Title: TNNI3 troponin I type 3 (cardiac) in Equus caballus

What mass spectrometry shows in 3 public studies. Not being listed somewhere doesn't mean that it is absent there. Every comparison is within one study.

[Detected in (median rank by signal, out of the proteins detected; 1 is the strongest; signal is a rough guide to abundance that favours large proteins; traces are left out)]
left ventricle | #170 of 3600 (2 studies, 150 to 180)
right ventricle | #220 of 4600 (1 study)
left atrium | #180 of 3100 (3 studies, 140 to 270)
right atrium | #280 of 3900 (2 studies, 220 to 330)